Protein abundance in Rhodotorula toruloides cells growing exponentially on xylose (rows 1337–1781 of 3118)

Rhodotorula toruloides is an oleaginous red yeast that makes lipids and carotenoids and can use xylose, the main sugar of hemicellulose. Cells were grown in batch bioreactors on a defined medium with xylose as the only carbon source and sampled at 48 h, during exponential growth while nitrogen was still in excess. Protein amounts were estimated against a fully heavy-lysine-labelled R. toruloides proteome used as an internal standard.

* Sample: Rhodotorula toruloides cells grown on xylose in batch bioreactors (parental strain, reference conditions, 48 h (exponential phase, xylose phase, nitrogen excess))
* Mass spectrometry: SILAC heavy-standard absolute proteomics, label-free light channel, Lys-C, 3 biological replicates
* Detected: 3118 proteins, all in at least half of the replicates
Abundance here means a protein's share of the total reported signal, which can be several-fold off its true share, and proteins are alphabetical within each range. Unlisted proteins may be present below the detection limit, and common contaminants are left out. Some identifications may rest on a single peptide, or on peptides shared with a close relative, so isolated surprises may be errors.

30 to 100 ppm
COQ5 (2-methoxy-6-polyprenyl-1,4-benzoquinol methylase, mitochondrial); LSM1 (U6 snRNA-associated Sm-like protein LSm1); LSM8 (U6 snRNA-associated Sm-like protein LSm8); MRI1 (Methylthioribose-1-phosphate isomerase); NOP7 (Pescadillo homolog); RHTO_00084 (Integral membrane protein); RHTO_00107 (Myosin-1); RHTO_00112 (Formamidase); RHTO_00183 (Proteophosphoglycan ppg4); RHTO_00210 (Ubiquilin); RHTO_00243 (Oxidoreductase,Oxoglutarate/iron-dependent oxygenase family); RHTO_00337 (SHO1 osmosensor); RHTO_00386 (Ankyrin repeat protein); RHTO_00442 (Peroxisomal biogenesis factor 19); RHTO_00450 (Glutathione S-transferase); RHTO_00454 (Pre-mRNA splicing factor CWC2); RHTO_00463 (NAD(P)H-hydrate epimerase).
RHTO_00470 (Methionine aminopeptidase 2); RHTO_00519 (RNA m(5)C methyltransferase); RHTO_00551 (1-(5-phosphoribosyl)-5-[(5-phosphoribosylamino)methylideneamino] imidazole-4-carboxamide isomerase); RHTO_00566 (Alkaline phosphatase D); RHTO_00595 (ATP-dependent RNA helicase DDX41); RHTO_00609 (Ubiquitin-like domain-containing protein); RHTO_00622 (Ubiquitin-like modifier-activating enzyme ATG7); RHTO_00637 (Translocation protein SEC62); RHTO_00640 (Dipeptidyl peptidase 3); RHTO_00660 (Ubiquitin family protein); RHTO_00677 (Cell cycle arrest protein BUB3); RHTO_00731 (dTDP-4-dehydrorhamnose reductase); RHTO_00734 (4-nitrophenylphosphatase); RHTO_00801 (Pre-mRNA-splicing factor Cwf21); RHTO_00819 (Non-specific serine/threonine protein kinase); RHTO_00822 (Protein of pyridoxal phosphate phosphatase-related family); RHTO_00841 (4-nitrophenylphosphatase).
RHTO_00847 (Mitochondrial large subunit ribosomal protein L45); RHTO_00878 (DNA-directed RNA polymerase subunit beta); RHTO_00901 (Protein disulfide-isomerase); RHTO_00907 (Vesicle transport protein SEC22); RHTO_00955 (Ribosome biogenesis large subunit GTPase 1); RHTO_00974 (Antibiotic biosynthesis monooxygenase); RHTO_01049 (Uncharacterized protein); RHTO_01159 (Molybdopterin binding domain containing protein); RHTO_01241 (Serine/threonine-protein phosphatase); RHTO_01301 (Nucleoporin p58/p45); RHTO_01314 (Histone deacetylase complex subunit SAP18); RHTO_01493 (tRNA (Cytosine-5-)-methyltransferase); RHTO_01523 (Ribosome biogenesis protein Sqt1); RHTO_01540 (Ras GTPase-activating protein); RHTO_01596 (Ribosomal protein); RHTO_01603 (Vacuolar transporter chaperone 4); RHTO_01637 (Pre-mRNA-splicing factor ATP-dependent RNA helicase DHX15/PRP43).
RHTO_01639 (Phosphoacetylglucosamine mutase); RHTO_01641 (Zinc finger, C2H2, LYAR-type protein); RHTO_01654 (Aldehyde Dehydrogenase); RHTO_01708 (Thioredoxin h); RHTO_01767 (Stress responsive alpha beta barrel domain protein); RHTO_01786 (FAD dependent oxidoreductase); RHTO_01824 (Glutathione S-transferase); RHTO_01847 (Tubulin gamma chain); RHTO_01858 (Translation machinery associated TMA7); RHTO_01864 (Pre-mRNA-splicing factor SYF1); RHTO_01872 (GATA transcription factor); RHTO_01903 (Carnitine O-acetyltransferase); RHTO_01951 (RNA recognition motif domain containing protein); RHTO_02024 (Uncharacterized protein); RHTO_02029 (Galactose-proton symport); RHTO_02034 (Translation Initiation factor eIF-4e-like domain protein); RHTO_02052 (RNA splicing factor Pad-1).
RHTO_02073 (Phosphomevalonate kinase); RHTO_02087 (Splicing factor 3A subunit 1); RHTO_02103 (Thioredoxin fold domain protein); RHTO_02108 (Protein of uncharacterized protein family UPF0662); RHTO_02122 (Cystathionine beta-lyase); RHTO_02183 (Translation initiation factor IF3); RHTO_02292 (tRNA 2-phosphotransferase Tpt1); RHTO_02311 (ELYS domain-containing protein); RHTO_02352 (Peptidase M20 domain-containing protein 2); RHTO_02512 (ADP-ribose pyrophosphatase); RHTO_02546 (Aldo-keto reductase); RHTO_02579 (Mitochondrial pyruvate carrier); RHTO_02596 (Beta-1,3-N-acetylglucosaminyltransferase, glycosyltransferase family 49 protein); RHTO_02603 (cAMP-dependent protein kinase catalytic subunit); RHTO_02605 (L-lactate dehydrogenase (Cytochrome)); RHTO_02721 (Mitochondrial protein); RHTO_02751 (Protein phosphatase 2 (Formerly 2A), regulatory subunit B).
RHTO_02778 (Glycylpeptide N-tetradecanoyltransferase); RHTO_02818 (6-phosphofructo-2-kinase / fructose-2,6-bisphosphatase); RHTO_02828 (mRNA processing-related protein); RHTO_02844 (White collar 2 protein); RHTO_02861 (GDSL Lipase/Acylhydrolase family protein); RHTO_02887 (Dimethylaniline monooxygenase (N-oxide forming)); RHTO_02896 (Nuclear pore complex protein Nup133); RHTO_02911 (ATP synthase mitochondrial f1 complex assembly factor 2); RHTO_02926 (Coiled-coil domain containing); RHTO_02930 (Proteophosphoglycan 5); RHTO_02933 (V-type proton ATPase subunit a); RHTO_02949 (Cell cycle control protein, Cwf22); RHTO_02952 (5-oxoprolinase); RHTO_02962 (ATP-dependent metalloendopeptidase); RHTO_02963 (Thioredoxin 1); RHTO_03019 (Splicing factor 3A subunit 3); RHTO_03059 (2-oxoisovalerate dehydrogenase E1 component, beta subunit).
RHTO_03084 (CORD and CS domain containing protein); RHTO_03107 (Pre-mRNA-splicing factor SYF2); RHTO_03111 (Transducin family protein/WD-40 repeat family protein); RHTO_03128 (Diaminohydroxyphosphoribosylamino-pyrimidine deaminase); RHTO_03177 (Ribosome biogenesis protein RPF2); RHTO_03178 (Uncharacterized protein); RHTO_03181 (Exosome complex component RRP45); RHTO_03202 (Adrenodoxin-type ferredoxin); RHTO_03293 (Mitochondrial inner membrane protein 1); RHTO_03299 (RWD domain containing protein); RHTO_03329 (Catabolic 3-dehydroquinase); RHTO_03332 (DNA-directed RNA polymerase I subunit RPA49); RHTO_03335 (Fps/Fes/Fer/CIP4-like and SAFF domain-containing protein); RHTO_03367 (Uncharacterized protein); RHTO_03459 (26S proteasome regulatory subunit N9); RHTO_03468 (50S ribosomal protein l1); RHTO_03493 (Cytochrome oxidase complex assembly protein).
RHTO_03502 (Translocation protein SEC63); RHTO_03563 (Splicing factor 3B subunit 1); RHTO_03581 (VHS domain containing protein); RHTO_03625 (RNA recognition motif domain containing protein); RHTO_03626 (Small GTPase); RHTO_03685 (MFS monosaccharide transporter); RHTO_03712 (DUF89 domain protein); RHTO_03736 (Mitochondrial small subunit ribosomal protein S19); RHTO_03739 (DNA-directed RNA polymerases I and III subunit RPAC1); RHTO_03764 (Adenosylmethionine-8-amino-7-oxononanoate aminotransferase); RHTO_03767 (SWI/SNF-related matrix-associated actin-dependent regulator of chromatin subfamily D); RHTO_03768 (Serine/threonine-protein kinase); RHTO_03817 (Aldo-keto reductase); RHTO_03834 (Uncharacterized protein); RHTO_03842 (Dolichyl-diphosphooligosaccharide--protein glycosyltransferase subunit 1); RHTO_03869 (Nucleoside-diphosphate-sugar epimerases-like protein); RHTO_03890 (Acyl-coenzyme A oxidase).
RHTO_03907 (Costars domain-containing protein); RHTO_03911 (Delta-9 fatty acid desaturase); RHTO_03923 (Glutathione S-transferase); RHTO_03939 (Cytokinin riboside 5-monophosphate phosphoribohydrolase LOG family protein); RHTO_03982 (Proteophosphoglycan ppg4); RHTO_04002 (Rho guanyl-nucleotide exchange factor); RHTO_04045 (3-hydroxy-3-methylglutaryl coenzyme A reductase); RHTO_04063 (Xaa-Pro aminopeptidase); RHTO_04072 (ATP-dependent rna helicase dhx8); RHTO_04098 (Thioesterase family protein); RHTO_04118 (VHS domain containing protein); RHTO_04141 (Thyroid adenoma-associated protein-like protein); RHTO_04235 (Glutamine-dependent NAD(+) synthetase); RHTO_04277 (Ricin B lectin domain-containing protein); RHTO_04292 (U1 small nuclear ribonucleoprotein 70kDa); RHTO_04329 (Nucleus protein); RHTO_04348 (Cytochrome b mrna processing protein, CBP4).
RHTO_04350 (Long-chain acyl-CoA synthetase); RHTO_04355 (Glutamate carboxypeptidase II); RHTO_04389 (Signal recognition particle receptor subunit alpha); RHTO_04410 (U4/U6 small nuclear ribonucleoprotein PRP3); RHTO_04414 (Endoribonuclease L-PSP); RHTO_04570 (Mitochondrial import inner membrane translocase subunit TIM23); RHTO_04594 (Transcription elongation factor SPT5); RHTO_04626 (DNA replication factor A subunit Ssb3); RHTO_04635 (Zinc alcohol dehydrogenase); RHTO_04641 (DUF250 domain containing membrane protein); RHTO_04670 (Epsin domain protein); RHTO_04690 (Dihydroorotase); RHTO_04820 (Protein Hgh1); RHTO_04843 (Zinc metalloprotease); RHTO_04847 (Mitochondrial RNA splicing protein); RHTO_04868 (Plasma membrane SNARE protein); RHTO_04968 (2-oxoisovalerate dehydrogenase subunit alpha).
RHTO_04974 (Cold-shock DNA-binding domain containing protein); RHTO_04976 (Lipid binding protein); RHTO_04980 (Carbonic anhydrase); RHTO_04987 (Putative neuronal calcium sensor Ncs1); RHTO_04995 (CDP-diacylglycerol-glycerol-3-phosphate 3-phosphatidyltransferase); RHTO_05018 (D-aminoacyl-tRNA deacylase); RHTO_05077 (M protein repeat protein); RHTO_05094 (Zinc-binding oxidoreductase CipB); RHTO_05118 (Nuclear movement protein nudC); RHTO_05160 (Arginase); RHTO_05197 (Dihydroorotate dehydrogenase (quinone), mitochondrial); RHTO_05313 (5-oxoprolinase); RHTO_05325 (Vacuolar sorting protein VPS32); RHTO_05342 (DNA-directed RNA polymerases I, II, and III subunit RPABC1); RHTO_05371 (Smr domain-containing protein); RHTO_05377 (Short-chain dehydrogenase/reductase SDR family protein); RHTO_05386 (Protein phosphatase).
RHTO_05392 (Kynurenine formamidase); RHTO_05441 (Alpha/beta hydrolase); RHTO_05567 (GAF domain-containing protein); RHTO_05586 (Transcriptional regulator); RHTO_05596 (Endosomal cargo receptor); RHTO_05713 (SUMO-activating enzyme subunit 1); RHTO_05757 (Uncharacterized protein); RHTO_05786 (Proteophosphoglycan ppg4); RHTO_05811 (DNA-directed RNA polymerases I and III subunit RPAC2); RHTO_05814 (Mitogen-activated protein kinase); RHTO_05874 (Nuclear cap-binding protein subunit 1); RHTO_05882 (Pol II transcription elongation factor); RHTO_05895 (Ubiquitin carboxyl-terminal hydrolase); RHTO_05931 (TFIIS N-terminal domain-containing protein); RHTO_05958 (Enoyl reductase); RHTO_05969 (Chromo domain containing protein); RHTO_05970 (Acyl-CoA dehydrogenase).
RHTO_06007 (DNA polymerase epsilon p12 subunit (Dna polymerase epsilon subunit 4)); RHTO_06018 (Sphinganine-1-phosphate aldolase); RHTO_06020 (Class II aldolase/adducin domain containing protein); RHTO_06079 (Glutaryl-CoA dehydrogenase); RHTO_06171 (Tyrosine--tRNA ligase); RHTO_06293 (DNA topoisomerase I); RHTO_06295 (Ferredoxin-nitrate reductase); RHTO_06322 (Apoptosis related protein); RHTO_06371 (Nuclear cap-binding protein subunit 2); RHTO_06377 (mRNA binding protein Pumilio); RHTO_06401 (Protein kinase domain-containing protein); RHTO_06489 (Phosphopantetheine adenylyltransferase / dephospho-CoA kinase); RHTO_06490 (Carboxylesterase type B); RHTO_06492 (SNF7 family protein, charged multivesicular body protein 5); RHTO_06521 (Proteophosphoglycan ppg4); RHTO_06569 (Expansin family protein); RHTO_06675 (Uncharacterized protein).
RHTO_06713 (Legume-like lectin); RHTO_06718 (1-acyl-sn-glycerol-3-phosphate acyltransferase); RHTO_06769 (Sulfite reductase (NADPH) flavoprotein alpha-component); RHTO_06799 (Inositol hexakisphosphate and diphosphoinositol-pentakisphosphate kinase); RHTO_06843 (Nicotinate phosphoribosyltransferase); RHTO_06853 (Glucose/ribitol dehydrogenase); RHTO_06931 (AMMECR1 domain containing protein); RHTO_07050 (Omega-amidase); RHTO_07082 (NAD dependent oxidoreductase); RHTO_07103 (Developmentally regulated GTP-binding protein 2); RHTO_07136 (Peptidyl-prolyl cis-trans isomerase); RHTO_07186 (26S proteasome non-atpase regulatory subunit 8); RHTO_07218 (Malic enzyme); RHTO_07226 (Vacuolar transporter chaperone 1); RHTO_07238 (Phosphotyrosine protein phosphatase); RHTO_07240 (Histone deacetylase 1/2); RHTO_07273 (Molecular chaperone DnaJ).
RHTO_07284 (Cation-transporting ATPase); RHTO_07311 (Nuclear GTP-binding protein); RHTO_07369 (Nucleolar protein 4); RHTO_07378 (Multifunctional fusion protein); RHTO_07380 (DIOX_N domain-containing protein); RHTO_07382 (Peptidyl-prolyl cis-trans isomerase); RHTO_07425 (Acetolactate synthase); RHTO_07434 (HAM1-like N-terminal domain-containing protein); RHTO_07472 (Nucleoprotein TPR); RHTO_07525 (DUF250 domain containing membrane protein); RHTO_07539 (tRNA-splicing endonuclease); RHTO_07560 (Peptidyl-prolyl isomerase domain and WD repeat-containing protein 1); RHTO_07564 (Translin); RHTO_07573 (4-aminobutyrate aminotransferase / (S)-3-amino-2-methylpropionate transaminase); RHTO_07627 (Protein kinase C); RHTO_07634 (Acylaminoacyl-peptidase); RHTO_07641 (Leukotriene-A4 hydrolase).
RHTO_07678 (V-type proton ATPase subunit H); RHTO_07694 (Pirin); RHTO_07717 (Cysteinyl-trna synthetase); RHTO_07724 (Haloacid dehalogenase); RHTO_07764 (Ubiquitin-conjugating enzyme (Huntingtin interacting protein 2)); RHTO_07766 (Golgi to Endosome transporter); RHTO_07783 (Casein kinase II subunit beta); RHTO_07865 (Isovaleryl-CoA dehydrogenase); RHTO_07936 (Uncharacterized protein); RHTO_08014 (DNA-directed RNA polymerase subunit); RHTO_08019 (Bromodomain-containing factor 1); RHTO_08020 (Transcription initiation factor TFIID TATA-box-binding protein); RHTO_08021 (PaaI_thioesterase family protein, putative); RHTO_08029 (NifU-like protein); RHTO_08066 (Protein of gelsolin famlily); RHTO_08070 (Zinc finger, C2H2-type domain containing protein, transcription factor); RHTO_08088 (Ubiquitin carboxyl-terminal hydrolase).
RHTO_08115 (E3 ubiquitin-protein ligase HUWE1); RHTO_08116 (TPR and SET domain containing protein); RHTO_08147 (Elongator complex protein 1); TRM8 (tRNA (guanine-N(7)-)-methyltransferase).

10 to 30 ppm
BNA4 (Kynurenine 3-monooxygenase); COQ3 (Ubiquinone biosynthesis O-methyltransferase, mitochondrial); EFM4 (Protein-lysine N-methyltransferase EFM4); LIA1 (Deoxyhypusine hydroxylase); NAT10 (RNA cytidine acetyltransferase); PAN3 (PAN2-PAN3 deadenylation complex subunit PAN3); PSD1 (Phosphatidylserine decarboxylase proenzyme 1, mitochondrial); RHTO_00023 (Prefoldin subunit 6); RHTO_00031 (Uncharacterized protein); RHTO_00071 (Homocysteine S-methyltransferase); RHTO_00108 (Mitochondrial outer membrane protein, MIM1/TOM13); RHTO_00128 (Ribosome biogenesis regulatory protein); RHTO_00208 (Short-chain dehydrogenase/reductase SDR family protein); RHTO_00225 (Glutathione peroxidase); RHTO_00236 (UDP-glucose:glycoprotein glucosyltransferase); RHTO_00245 (DUF292-domain-containing protein).
RHTO_00283 (Zinc finger, C2H2-type domain containing protein); RHTO_00290 (Protein rds1); RHTO_00321 (Mannosyltransferase); RHTO_00357 (CRAL/TRIO domain-containing protein); RHTO_00404 (CCR4-NOT transcriptional complex subunit CAF120); RHTO_00413 (Ubiquitin-activating enzyme E1 C); RHTO_00423 (Uncharacterized protein); RHTO_00459 (Tropine dehydrogenase); RHTO_00573 (RNA binding protein); RHTO_00613 (Alpha-mannosidase, glycoside hydrolase family 38 protein); RHTO_00656 (SAM domain protein); RHTO_00735 (Nuclear pore complex protein Nup98-Nup96); RHTO_00849 (CCR4-NOT transcription complex subunit 6); RHTO_00850 (ATPase assembly factor ATP10); RHTO_00935 (5-3 exoribonuclease); RHTO_01076 (Prolyl oligopeptidase).
RHTO_01115 (Breast carcinoma amplified sequence 2); RHTO_01148 (Chitin synthase); RHTO_01206 (Peroxisomal carrier protein, adenine nucleotide transporter); RHTO_01280 (Uncharacterized protein); RHTO_01398 (Ribosome assembly protein Noc2); RHTO_01405 (Calcium binding protein 39); RHTO_01429 (Heat shock transcription factor); RHTO_01480 (Uncharacterized protein); RHTO_01620 (Mannose-p-dolichol utilization defect 1 protein); RHTO_01636 (Autophagy-related protein 3); RHTO_01690 (Aminocarboxymuconate-semialdehyde decarboxylase); RHTO_01717 (Translation initiation factor eIF-2B gamma subunit); RHTO_01766 (Phosphoglucomutase); RHTO_01807 (rRNA binding protein); RHTO_01860 (CCR4-NOT transcription complex subunit 1); RHTO_01941 (Thioesterase superfamily protein).
RHTO_01957 (RRM domain-containing protein); RHTO_01964 (Peptidyl-prolyl cis-trans isomerase, cyclophilin-type); RHTO_02013 (Homoserine kinase); RHTO_02021 (DNA-directed RNA polymerase II subunit RPB4); RHTO_02105 (Serine-type peptidase); RHTO_02129 (Zinc finger, ZPR1-type protein); RHTO_02144 (37S ribosomal protein s5); RHTO_02159 (Protein-serine/threonine kinase); RHTO_02219 (Signal recognition particle binding protein); RHTO_02327 (DNA helicase); RHTO_02334 (WD repeat domain phosphoinositide-interacting protein); RHTO_02404 (N-acetyltransferase NAT13); RHTO_02405 (DUF1772-domain-containing protein); RHTO_02443 (Midasin); RHTO_02506 (Diphthine synthase); RHTO_02592 (Protein disulfide oxidoreductase).
RHTO_02698 (Aromatic-L-amino-acid decarboxylase); RHTO_02741 (CDP-diacylglycerol--inositol 3-phosphatidyltransferase); RHTO_02755 (GDSL Lipase/Acylhydrolase family protein); RHTO_02782 (Pab1 binding protein); RHTO_02899 (Ubiquitin fusion degradation protein 1); RHTO_02971 (Glycoside hydrolase, family 5); RHTO_03058 (Glycerol-3-phosphate O-acyltransferase / dihydroxyacetone phosphate acyltransferase); RHTO_03187 (Zinc finger protein 622); RHTO_03200 (Mitochondrial import inner membrane translocase subunit TIM54); RHTO_03360 (Choline-phosphate cytidylyltransferase); RHTO_03370 (Protein of eukaryotic translation initiation factor SUI1 family); RHTO_03495 (Pentatricopeptide repeat protein); RHTO_03521 (Glutamate-rich WD repeat containing protein); RHTO_03608 (Late endosome to vacuole transport-related protein); RHTO_03628 (Short-chain dehydrogenase/reductase SDR family protein); RHTO_03663 (50S ribosomal protein L10).
RHTO_03668 (Cell cycle arrest in response to pheromone-related protein); RHTO_03913 (Monoglyceride lipase, YJU3-like protein); RHTO_04011 (DnaJ family protein); RHTO_04090 (Ubiquitin-conjugating enzyme E2 J2); RHTO_04102 ((R,R)-butanediol dehydrogenase / diacetyl reductase); RHTO_04129 (Tubulin-specific chaperone A); RHTO_04169 (L-serine dehydratase); RHTO_04173 (Phosphoribosylaminoimidazolesuccinocarboxamide synthase); RHTO_04191 (Actin-related protein); RHTO_04225 (Oxoglutarate dehydrogenase (Succinyl-transferring)); RHTO_04227 (Uncharacterized protein); RHTO_04260 (Uncharacterized protein); RHTO_04294 (Actin polymerization protein); RHTO_04304 (M-phase inducer phosphatase, protein tyrosine phosphatase); RHTO_04357 (Pre-mrna splicing factor 24); RHTO_04361 (Mitochondrial K+-H+ exchange-related-domain containing protein).
RHTO_04388 (Transcription elongation factor Spt6); RHTO_04461 (Probable acetate kinase); RHTO_04472 (GARP complex subunit Vps53); RHTO_04525 (Chaperone regulator); RHTO_04655 (mRNA export factor); RHTO_04663 (Phosphatase activator); RHTO_04669 (Glycerone kinase); RHTO_04685 (Alcohol dehydrogenase); RHTO_04696 (Extracellular metalloproteinase); RHTO_04869 (Phenolic acid decarboxylase); RHTO_04908 (Regulator of G protein signaling); RHTO_04927 (Protein of Arf GTPase activating protein family); RHTO_04952 (Oligoribonuclease); RHTO_04999 (Transcription elongation factor TFIIS); RHTO_05022 (Intradiol ring-cleavage dioxygenase, C-terminal domain containing protein); RHTO_05036 (Phosphoglycerate mutase).
RHTO_05129 (Thiamine-phosphate diphosphorylase / hydroxyethylthiazole kinase); RHTO_05263 (Protein phosphatase 2C family protein); RHTO_05308 (Vacuolar protein sorting protein VPS46); RHTO_05361 (Kinetochore protein Spc25); RHTO_05379 (DUF952 domain protein); RHTO_05410 (Nuclear protein SNF4); RHTO_05473 (Outer membrane protein, beta-barrel domain containing protein); RHTO_05484 (Sterol transfer protein); RHTO_05566 (Lectin, mannose-binding 2); RHTO_05605 (Cystathionine gamma-synthase); RHTO_05712 (Beta-1,3-mannanase); RHTO_05717 (DnaJ and TPR domain containing protein); RHTO_05741 (Replication factor C subunit 5); RHTO_05742 (Prefoldin domain protein); RHTO_05831 (2-hydroxyacid dehydrogenase); RHTO_05942 (tRNA (Guanine-N7-)-methyltransferase subunit Trm82).
RHTO_05944 (Prephenate dehydrogenase (NADP+)); RHTO_05999 (Sidoreflexin); RHTO_06002 (Delta(3,5)-Delta(2,4)-dienoyl-CoA isomerase); RHTO_06083 (Alpha-amylase, glycoside hydrolase family 13 protein); RHTO_06107 (Cytochrome b5); RHTO_06118 (PTK9 protein tyrosine kinase 9); RHTO_06198 (Golgi membrane protein); RHTO_06275 (Uncharacterized protein); RHTO_06285 (Voltage gated chloride channel domain-containing protein); RHTO_06338 (Oxidoreductase,Oxoglutarate/iron-dependent oxygenase family); RHTO_06343 (Mitochondrial carrier protein, amino-acid transporter arg-13); RHTO_06359 (Guanine nucleotide exchange factor, Ric8); RHTO_06388 (Short-chain dehydrogenase/reductase SDR family protein); RHTO_06420 (RNA polymerase II accessory factor, Cdc73 family protein); RHTO_06555 (Aldo/keto reductase); RHTO_06754 (Uncharacterized protein).
RHTO_06796 (Translation Initiation factor eIF-4e); RHTO_06861 (Heat shock transcription factor); RHTO_06877 (rRNA processing protein); RHTO_07157 (Large subunit ribosomal protein L24e); RHTO_07164 (mRNA transport regulator (Mtr10)); RHTO_07171 (Short-chain dehydrogenase/reductase SDR family protein); RHTO_07180 (NADPH dehydrogenase); RHTO_07233 (Replication factor C subunit 3); RHTO_07262 (Chitin deacetylase, carbohydrate esterase family 4 protein); RHTO_07268 (mRNA 3-end-processing protein RNA14); RHTO_07325 (DNA damage-inducible v-SNARE binding protein Ddi1); RHTO_07413 (Type A von Willebrand factor domain containing protein); RHTO_07656 (Uncharacterized protein); RHTO_07763 (Anthranilate phosphoribosyltransferase); RHTO_07779 (ADP-ribosylation factor); RHTO_07828 (COP9 signalosome complex subunit 4).
RHTO_07832 (DNA helicase); RHTO_07856 (DIS3-like exonuclease 2); RHTO_08006 (Aminoglycoside phosphotransferase); RHTO_08062 (Dihydroxy-acid dehydratase); RHTO_08079 (Pre-mRNA-splicing factor CWC25); RHTO_08089 (Early meiotic induction protein 1); RHTO_08094 (Vacuolar sorting-associated protein VPS27); RHTO_08100 (Mitochondrial division protein); RHTO_08161 (WD-repeat protein).